# yaaN, Uncharacterized protein YaaN, Bacillus subtilis [P37535]

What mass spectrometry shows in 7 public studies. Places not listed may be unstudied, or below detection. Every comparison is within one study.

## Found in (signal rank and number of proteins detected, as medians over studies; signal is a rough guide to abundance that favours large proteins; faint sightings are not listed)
pellicle biofilm [no. 940 of 2500 (1 study)]
cultured cells [no. 1000 of 1700 (6 studies, 400 to 1300)]

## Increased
75 g/L surfactin (10 min) vs untreated, in Bacillus subtilis strain 168 (KM0) cells grown in mineral salt medium: 1.8x (n=3)
3% ethanol (60 min) vs untreated, in Bacillus subtilis PY79 wild-type cells: 6x (n=3)
3% ethanol (60 min) vs untreated, in stressosome deletion strain, in Bacillus subtilis PY79 cells with clean deletion of rsbRA-rsbS and all other stressosome components: 6x (n=3)
3% ethanol (60 min) vs untreated, in rsbRA/rsbS stop-codon strain, in Bacillus subtilis PY79 cells with stop codons in rsbRA and rsbS and deletion of other stressosome components: 3.7x (n=3)
transition phase vs late exponential phase, wild type, in Bacillus subtilis 168 cells grown in LB: 1.6x (n=4)
20 h vs 8 h of biofilm growth, in pellicle biofilm of Bacillus subtilis NCIB 3610: 2.4x (n=3)
32 h vs 8 h of biofilm growth, in pellicle biofilm of Bacillus subtilis NCIB 3610: 2.6x (n=3)